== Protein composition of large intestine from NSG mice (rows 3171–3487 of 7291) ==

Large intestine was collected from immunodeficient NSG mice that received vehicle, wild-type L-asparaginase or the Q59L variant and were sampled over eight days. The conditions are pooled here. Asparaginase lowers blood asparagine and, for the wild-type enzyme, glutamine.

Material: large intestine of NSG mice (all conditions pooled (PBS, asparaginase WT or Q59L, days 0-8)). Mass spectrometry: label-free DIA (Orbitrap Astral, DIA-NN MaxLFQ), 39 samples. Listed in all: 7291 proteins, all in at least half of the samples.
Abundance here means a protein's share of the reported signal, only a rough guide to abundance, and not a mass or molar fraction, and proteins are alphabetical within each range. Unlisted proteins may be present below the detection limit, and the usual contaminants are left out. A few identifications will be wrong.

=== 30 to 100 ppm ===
symbol	accession	description
Abcg2	Q7TMS5	Broad substrate specificity ATP-binding cassette transporter ABCG2
Abraxas2	Q3TCJ1	BRISC complex subunit Abraxas 2
Acaca	Q5SWU9	Acetyl-CoA carboxylase 1
Acad12	D3Z7X0	Acyl-Coenzyme A dehydrogenase family, member 12
Adgrg7	Q8BM96	Adhesion G-protein coupled receptor G7
Afg3l1	Q920A7	Mitochondrial inner membrane m-AAA protease component AFG3L1
Akap13	E9Q394	A-kinase anchor protein 13
Alg9	Q8VDI9	Alpha-1,2-mannosyltransferase ALG9
Ampd2	Q9DBT5	AMP deaminase 2
Aplp2	Q06335	Amyloid beta precursor like protein 2
Arfgef1	G3X9K3	Brefeldin A-inhibited guanine nucleotide-exchange protein 1
Arhgap27	A2AB59	Rho GTPase-activating protein 27
Arhgap35	Q91YM2	Rho GTPase-activating protein 35
Arhgap5	P97393	Rho GTPase-activating protein 5
Arhgef2	Q60875	Rho guanine nucleotide exchange factor 2
Arid1a	A2BH40	AT-rich interactive domain-containing protein 1A
Armh3	Q6PD19	Armadillo-like helical domain-containing protein 3
Armt1	A6H630	Damage-control phosphatase ARMT1
Ascc1	Q9D8Z1	Activating signal cointegrator 1 complex subunit 1
Ascc3	E9PZJ8	Activating signal cointegrator 1 complex subunit 3
Ash2l	Q91X20	Set1/Ash2 histone methyltransferase complex subunit ASH2
Aspa	Q8R3P0	Aspartoacylase
Atad2b	E9Q166	ATPase family, AAA domain containing 2B
Atl2	Q6PA06	Atlastin-2
Atp12a	Q9Z1W8	Potassium-transporting ATPase alpha chain 2
Atp8a1	P70704	Phospholipid-transporting ATPase IA
Atxn10	P28658	Ataxin-10
B4galt1	P15535	Beta-1,4-galactosyltransferase 1
Bak1	O08734	Bcl-2 homologous antagonist/killer
Baz1b	Q9Z277	Tyrosine-protein kinase BAZ1B
Bcar1	Q61140	Breast cancer anti-estrogen resistance protein 1
Bpifb9a	Q80XI7	Vomeromodulin
Brd4	Q9ESU6	Bromodomain-containing protein 4
Bst2	Q8R2Q8	Bone marrow stromal antigen 2
Bub1b	Q9Z1S0	Mitotic checkpoint serine/threonine-protein kinase BUB1 beta
Carm1	Q9WVG6	Histone-arginine methyltransferase CARM1
Ccdc127	Q3TC33	Coiled-coil domain-containing protein 127
Ccdc47	Q9D024	PAT complex subunit CCDC47
Ccdc9	Q8VC31	Coiled-coil domain-containing protein 9
Ccdc91	Q9D8L5	Coiled-coil domain-containing protein 91
Cct6b	Q61390	T-complex protein 1 subunit zeta-2
Cd2bp2	Q9CWK3	CD2 antigen cytoplasmic tail-binding protein 2
Cd82	P40237	CD82 antigen
Cdkn1b	P46414	Cyclin-dependent kinase inhibitor 1B
Cmtr1	Q9DBC3	Cap-specific mRNA (nucleoside-2'-O-)-methyltransferase 1
Cnst	Q8CBC4	Consortin
Cog5	Q8C0L8	Conserved oligomeric Golgi complex subunit 5
Col6a4	A2AX52	Collagen alpha-4(VI) chain
Commd1	Q8K4M5	COMM domain-containing protein 1
Commd9	Q8K2Q0	COMM domain-containing protein 9
Copz2	Q9JHH9	Coatomer subunit zeta-2
Coq7	P97478	NADPH-dependent 3-demethoxyubiquinone 3-hydroxylase, mitochondrial
Cr1l	Q64735	Complement component receptor 1-like protein
Cracdl	E9Q3M9	Capping protein inhibiting regulator of actin like
Crocc	Q8CJ40	Rootletin
Cstf3	Q99LI7	Cleavage stimulation factor subunit 3
Cttnbp2nl	Q99LJ0	CTTNBP2 N-terminal-like protein
Dapk3	O54784	Death-associated protein kinase 3
Dbh	Q64237	Dopamine beta-hydroxylase
Dcp1a	Q91YD3	mRNA-decapping enzyme 1A
Dctn6	Q9WUB4	Dynactin subunit 6
Dcun1d1	Q9QZ73	DCN1-like protein 1
Decr2	Q9WV68	Peroxisomal 2,4-dienoyl-CoA reductase [(3E)-enoyl-CoA-producing]
Dhodh	O35435	Dihydroorotate dehydrogenase (quinone), mitochondrial
Dhx58	Q99J87	ATP-dependent RNA helicase DHX58
Diaph2	O70566	Protein diaphanous homolog 2
Dis3l2	Q8CI75	DIS3-like exonuclease 2
Dlgap4	B1AZP2	Disks large-associated protein 4
Dmpk	P54265	Myotonin-protein kinase
Dpp9	Q8BVG4	Dipeptidyl peptidase 9
Drap1	Q9D6N5	Dr1-associated corepressor
Dst	Q91ZU6	Dystonin
Dtd2	Q8BHA3	D-aminoacyl-tRNA deacylase 2
Dtymk	P97930	Thymidylate kinase
Eefsec	Q9JHW4	Selenocysteine-specific elongation factor
Efl1	Q8C0D5	Elongation factor-like GTPase 1
Efnb1	P52795	Ephrin-B1
Eif2b5	Q8CHW4	Translation initiation factor eIF2B subunit epsilon
Elmo1	Q8BPU7	Engulfment and cell motility protein 1
Enpp4	Q8BTJ4	Bis(5'-adenosyl)-triphosphatase enpp4
Ephb3	P54754	Ephrin type-B receptor 3
Erlin1	Q91X78	Erlin-1
Exoc4	O35382	Exocyst complex component 4
F3	P20352	Tissue factor
Faf1	P54731	FAS-associated factor 1
Fam50a	Q9WV03	Protein FAM50A
Fbxw9	F8VPX2	F-box/WD repeat-containing protein 9
Fer	P70451	Tyrosine-protein kinase Fer
Folh1	O35409	Glutamate carboxypeptidase 2
Frmd8	Q3UFK8	FERM domain-containing protein 8
Fundc2	Q9D6K8	FUN14 domain-containing protein 2
Fyn	P39688	Tyrosine-protein kinase Fyn
Gabpb2	P81069	GA-binding protein subunit beta-2
Galt	Q03249	Galactose-1-phosphate uridylyltransferase
Gap43	P06837	Neuromodulin
Gatm	Q9D964	Glycine amidinotransferase, mitochondrial
Gcc1	Q9D4H2	GRIP and coiled-coil domain-containing protein 1
Gipc1	Q9Z0G0	PDZ domain-containing protein GIPC1
Gk	Q64516	Glycerol kinase
Glipr2	Q9CYL5	Golgi-associated plant pathogenesis-related protein 1
Gpkow	Q56A08	G-patch domain and KOW motifs-containing protein
Grsf1	Q8C5Q4	G-rich sequence factor 1
Gstm7	Q80W21	Glutathione S-transferase Mu 7
Gtf2f1	Q3THK3	General transcription factor IIF subunit 1
Gtf3c4	Q8BMQ2	General transcription factor 3C polypeptide 4
Gys1	Q9Z1E4	Glycogen [starch] synthase, muscle
H2ac20/Hist2h2aa1	Q64523	Histone H2A type 2-C
Hdac6	Q9Z2V5	Protein deacetylase HDAC6
Heatr6	Q6P1G0	HEAT repeat-containing protein 6
Herc4	Q6PAV2	Probable E3 ubiquitin-protein ligase HERC4
Hmga2	P52927	High mobility group protein HMGI-C
Hmgn2	P09602	Non-histone chromosomal protein HMG-17
Hook1	Q8BIL5	Protein Hook homolog 1
Hrg	Q9ESB3	Histidine-rich glycoprotein
Hspa12b	Q9CZJ2	Heat shock 70 kDa protein 12B
Hspbp1	Q99P31	Hsp70-binding protein 1
Htatip2	Q9Z2G9	Protein HTATIP2
Hyi	Q8R1F5	Putative hydroxypyruvate isomerase
Ifi204	P0DOV2	Interferon-activable protein 204
Ilvbl	Q8BU33	2-hydroxyacyl-CoA lyase 2
Impa2	Q91UZ5	Inositol monophosphatase 2
Impdh1	P50096	Inosine-5'-monophosphate dehydrogenase 1
Irag1	Q9WUX5	Inositol 1,4,5-triphosphate receptor associated 1
Irf2bpl	Q8K3X4	Probable E3 ubiquitin-protein ligase IRF2BPL
Itfg1	Q99KW9	T-cell immunomodulatory protein
Itsn2	Q9Z0R6	Intersectin-2
Katnb1	Q8BG40	Katanin p80 WD40 repeat-containing subunit B1
Kcnma1	Q08460	Calcium-activated potassium channel subunit alpha-1
Kdsr	Q6GV12	3-ketodihydrosphingosine reductase
Kif21a	Q9QXL2	Kinesin-like protein KIF21A
Larp4	Q8BWW4	La-related protein 4
Lgalsl	Q8VED9	Galectin-related protein
Lnpk	Q7TQ95	Endoplasmic reticulum junction formation protein lunapark
Lrch1	P62046	Leucine-rich repeat and calponin homology domain-containing protein 1
Lrpap1	P55302	Alpha-2-macroglobulin receptor-associated protein
Lrrc7	Q80TE7	Leucine-rich repeat-containing protein 7
Lyplal1	Q3UFF7	Lysophospholipase-like protein 1
Mboat1	Q8BH98	Membrane-bound glycerophospholipid O-acyltransferase 1
Mfsd6	Q8CBH5	Major facilitator superfamily domain-containing protein 6
Mrpl16	Q99N93	Large ribosomal subunit protein uL16m
Mrpl3	Q99N95	Large ribosomal subunit protein uL3m
Mrpl45	Q9D0Q7	Large ribosomal subunit protein mL45
Mrps7	Q80X85	Small ribosomal subunit protein uS7m
Mrto4	Q9D0I8	mRNA turnover protein 4 homolog
Mtnd5	P03921	NADH-ubiquinone oxidoreductase chain 5
Mtor	Q9JLN9	Serine/threonine-protein kinase mTOR
Mtres1	Q9CQF4	Mitochondrial transcription rescue factor 1
Mvk	Q9R008	Mevalonate kinase
Myh10	Q61879	Myosin-10
Myo5b	P21271	Unconventional myosin-Vb
Myzap	Q3UIJ9	Myocardial zonula adherens protein
Nadsyn1	Q711T7	Glutamine-dependent NAD(+) synthetase
Ncbp2	Q9CQ49	Nuclear cap-binding protein subunit 2
Ndufb1	P0DN34	NADH dehydrogenase [ubiquinone] 1 beta subcomplex subunit 1
Nek7	Q9ES74	Serine/threonine-protein kinase Nek7
Nelfb	Q8C4Y3	Negative elongation factor B
Nelfcd	Q922L6	Negative elongation factor D
Nemf	Q8CCP0	Ribosome quality control complex subunit NEMF
Nfxl1	E9Q8I7	Nuclear transcription factor, X-box binding-like 1
Nop2	Q922K7	28S rRNA (cytosine-C(5))-methyltransferase
Nostrin	Q6WKZ7	Nostrin
Npy	P57774	Pro-neuropeptide Y
Nup153	E9Q3G8	Nuclear pore complex protein Nup153
Nup37	Q9CWU9	Nucleoporin Nup37
Ogdhl	B2RXT3	2-oxoglutarate dehydrogenase-like, mitochondrial
Ormdl1	Q921I0	ORM1-like protein 1
Osbpl11	Q8CI95	Oxysterol-binding protein-related protein 11
Osbpl9	A2A8Z1	Oxysterol-binding protein-related protein 9
Pals2	Q9JLB0	Protein PALS2
Parp3	Q3ULW8	Protein mono-ADP-ribosyltransferase PARP3
Parp4	E9PYK3	Protein mono-ADP-ribosyltransferase PARP4
Pcnt	P48725	Pericentrin
Pex39	Q9D727	Peroxisomal biogenesis factor 39
Phactr4	Q501J7	Phosphatase and actin regulator 4
Phldb1	Q6PDH0	Pleckstrin homology-like domain family B member 1
Pigu	Q8K358	GPI-anchor transamidase component PIGU
Pik3cb	Q8BTI9	Phosphatidylinositol 4,5-bisphosphate 3-kinase catalytic subunit beta isoform
Pin4	Q9CWW6	Peptidyl-prolyl cis-trans isomerase NIMA-interacting 4
Pla2g15	Q8VEB4	Lysosomal phospholipase A and acyltransferase
Plbd2	Q3TCN2	Putative phospholipase B-like 2
Pld4	Q8BG07	5'-3' exonuclease PLD4
Plod3	Q9R0E1	Multifunctional procollagen lysine hydroxylase and glycosyltransferase LH3
Plvap	Q91VC4	Plasmalemma vesicle-associated protein
Pm20d1	Q8C165	N-fatty-acyl-amino acid synthase/hydrolase PM20D1
Polr2c	P97760	DNA-directed RNA polymerase II subunit RPB3
Ppfibp1	Q8C8U0	Liprin-beta-1
Ppic	P30412	Peptidyl-prolyl cis-trans isomerase C
Ppie	Q9QZH3	Peptidyl-prolyl cis-trans isomerase E
Ppil3	Q9D6L8	Peptidyl-prolyl cis-trans isomerase-like 3
Ppp1r2	Q9DCL8	Protein phosphatase inhibitor 2
Ppp1r8	Q8R3G1	Nuclear inhibitor of protein phosphatase 1
Ppp1r9b	Q6R891	Neurabin-2
Ppp4r3a	Q6P2K6	Serine/threonine-protein phosphatase 4 regulatory subunit 3A
Ppwd1	Q8CEC6	Peptidylprolyl isomerase domain and WD repeat-containing protein 1
Prp4k	Q61136	Serine/threonine-protein kinase PRP4 homolog
Prpf38b	Q80SY5	Pre-mRNA-splicing factor 38B
Psmd10	Q9Z2X2	26S proteasome non-ATPase regulatory subunit 10
Ptpn1	P35821	Tyrosine-protein phosphatase non-receptor type 1
Ptpn6	P29351	Tyrosine-protein phosphatase non-receptor type 6
Ptprk	P35822	Receptor-type tyrosine-protein phosphatase kappa
Pum1	Q80U78	Pumilio homolog 1
Pus7	Q91VU7	Pseudouridylate synthase 7 homolog
Pygl	Q9ET01	Glycogen phosphorylase, liver form
Q5EBG8	Q5EBG8	Uncharacterized protein C1orf50 homolog
Q8K039	Q8K039	Uncharacterized protein KIAA1143 homolog
Qrsl1	Q9CZN8	Glutamyl-tRNA(Gln) amidotransferase subunit A, mitochondrial
Rab3a	P63011	Ras-related protein Rab-3A
Rab3gap2	Q8BMG7	Rab3 GTPase-activating protein non-catalytic subunit
Rab4a	P56371	Ras-related protein Rab-4A
Rabepk	Q8VCH5	Rab9 effector protein with kelch motifs
Rabggta	Q9JHK4	Geranylgeranyl transferase type-2 subunit alpha
Ralgapb	Q8BQZ4	Ral GTPase-activating protein subunit beta
Rbm26	Q6NZN0	RNA-binding protein 26
Rbp1	Q00915	Retinol-binding protein 1
Rcn2	Q8BP92	Reticulocalbin-2
Rgs3	Q9DC04	Regulator of G-protein signaling 3
Rhpn2	Q8BWR8	Rhophilin-2
Ric8a	Q3TIR3	Chaperone Ric-8A
Rims1	Q99NE5	Regulating synaptic membrane exocytosis protein 1
Rnf2	Q9CQJ4	E3 ubiquitin-protein ligase RING2
Rpa1	Q8VEE4	Replication protein A 70 kDa DNA-binding subunit
Rpl22l1	Q9D7S7	Ribosomal protein eL22-like 1
Rrp9	Q91WM3	U3 small nucleolar RNA-interacting protein 2
Rtf1	A2AQ19	RNA polymerase-associated protein RTF1 homolog
Rtn3	Q9ES97	Reticulon-3
Ryr1	E9PZQ0	Ryanodine receptor 1
S100a6	P14069	Protein S100-A6
Samd9l	Q69Z37	Sterile alpha motif domain-containing protein 9-like
Scamp1	Q8K021	Secretory carrier-associated membrane protein 1
Scamp3	O35609	Secretory carrier-associated membrane protein 3
Scrn3	Q3TMH2	Secernin-3
Sec24a	Q3U2P1	Protein transport protein Sec24A
Sema4b	Q62179	Semaphorin-4B
Sepsecs	Q6P6M7	O-phosphoseryl-tRNA(Sec) selenium transferase
Septin4	P28661	Septin-4
Serpina1d	Q00897	Alpha-1-antitrypsin 1-4
Shroom3	Q9QXN0	Protein Shroom3
Siglec1	Q62230	Sialoadhesin
Slain2	Q8CI08	SLAIN motif-containing protein 2
Slc25a42	Q8R0Y8	Mitochondrial coenzyme A transporter SLC25A42
Slc27a1	Q60714	Long-chain fatty acid transport protein 1
Slc27a4	Q91VE0	Long-chain fatty acid transport protein 4
Slc38a3	Q9DCP2	Sodium-coupled neutral amino acid transporter 3
Slc44a1	Q6X893	Choline transporter-like protein 1
Slc5a1	Q8C3K6	Sodium/glucose cotransporter 1
Slc7a5	Q9Z127	Large neutral amino acids transporter small subunit 1
Slc8a1	P70414	Sodium/calcium exchanger 1
Slc9a1	Q61165	Sodium/hydrogen exchanger 1
Slc9a2	Q3ZAS0	Sodium/hydrogen exchanger 2
Sltm	Q8CH25	SAFB-like transcription modulator
Smad2	Q62432	Mothers against decapentaplegic homolog 2
Smarcb1	Q9Z0H3	SWI/SNF-related matrix-associated actin-dependent regulator of chromatin subfamily B member 1
Smg1	Q8BKX6	Serine/threonine-protein kinase SMG1
Smim20	D3Z7Q2	Small integral membrane protein 20
Sort1	Q6PHU5	Sortilin
Sowahc	Q8C0J6	Ankyrin repeat domain-containing protein SOWAHC
Sparc	P07214	SPARC
Spint1	Q9R097	Kunitz-type protease inhibitor 1
Ssu72	Q9CY97	RNA polymerase II subunit A C-terminal domain phosphatase SSU72
Stk38	Q91VJ4	Serine/threonine-protein kinase 38
Stk38l	Q7TSE6	Serine/threonine-protein kinase 38-like
Strn	O55106	Striatin
Strn4	P58404	Striatin-4
Stx4	P70452	Syntaxin-4
Sugp1	Q8CH02	SURP and G-patch domain-containing protein 1
Sun2	Q8BJS4	SUN domain-containing protein 2
Syk	P48025	Tyrosine-protein kinase SYK
Syne1	Q6ZWR6	Nesprin-1
Syne2	Q6ZWQ0	Nesprin-2
Synj1	Q8CHC4	Synaptojanin-1
Syp	Q62277	Synaptophysin
Tap1	P21958	Antigen peptide transporter 1
Tapbp	Q9R233	Tapasin
Tars2	Q3UQ84	Threonine--tRNA ligase, mitochondrial
Tatdn1	Q6P8M1	Deoxyribonuclease TATDN1
Tbc1d23	Q8K0F1	TBC1 domain family member 23
Tecpr1	Q80VP0	Tectonin beta-propeller repeat-containing protein 1
Tep1	P97499	Telomerase protein component 1
Thoc1	Q8R3N6	THO complex subunit 1
Thoc3	Q8VE80	THO complex subunit 3
Thoc5	Q8BKT7	THO complex subunit 5 homolog
Timm10	P62073	Mitochondrial import inner membrane translocase subunit Tim10
Tmcc3	Q8R310	Transmembrane and coiled-coil domain protein 3
Tmem214	Q8BM55	Transmembrane protein 214
Tmem65	Q4VAE3	Transmembrane protein 65
Tnpo2	Q99LG2	Transportin-2
Trabd	Q99JY4	TraB domain-containing protein
Trappc11	B2RXC1	Trafficking protein particle complex subunit 11
Trappc8	A0A286YCX6	Trafficking protein particle complex 8
Trim56	Q80VI1	E3 ubiquitin-protein ligase TRIM56
Trmt10c	Q3UFY8	tRNA methyltransferase 10 homolog C
Trmt61a	Q80XC2	tRNA (adenine(58)-N(1))-methyltransferase catalytic subunit TRMT61A
Trp53rka	Q5U452	non-specific serine/threonine protein kinase
Tssc4	Q9JHE7	U5 small nuclear ribonucleoprotein TSSC4
Tubg1	P83887	Tubulin gamma-1 chain
Ube2e2	Q91W82	Ubiquitin-conjugating enzyme E2 E2
Ube2h	P62257	Ubiquitin-conjugating enzyme E2 H
Ube2r2	Q6ZWZ2	Ubiquitin-conjugating enzyme E2 R2
Uck1	P52623	Uridine-cytidine kinase 1
Ufd1	P70362	Ubiquitin recognition factor in ER-associated degradation protein 1
Ufsp2	Q99K23	Ufm1-specific protease 2
Uqcc1	Q9CWU6	Ubiquinol-cytochrome c reductase complex assembly factor 1
Ush1c	Q9ES64	Harmonin
Usp8	Q80U87	Ubiquitin carboxyl-terminal hydrolase 8
Vac14	Q80WQ2	Protein VAC14 homolog
Vgf	Q0VGU4	Neurosecretory protein VGF
Vps37c	Q8R105	Vacuolar protein sorting-associated protein 37C
Vps45	P97390	Vacuolar protein sorting-associated protein 45
Vti1b	O88384	Vesicle transport through interaction with t-SNAREs homolog 1B
Washc2	Q6PGL7	WASH complex subunit 2
Wdr46	Q9Z0H1	WD repeat-containing protein 46
Wdr82	Q8BFQ4	WD repeat-containing protein 82
Wipf2	Q6PEV3	WAS/WASL-interacting protein family member 2
Xrcc1	Q60596	DNA repair protein XRCC1
Znf638	Q61464	Zinc finger protein 638
Zyg11b	Q3UFS0	Protein zyg-11 homolog B
Zzef1	Q5SSH7	Zinc finger ZZ-type and EF-hand domain-containing protein 1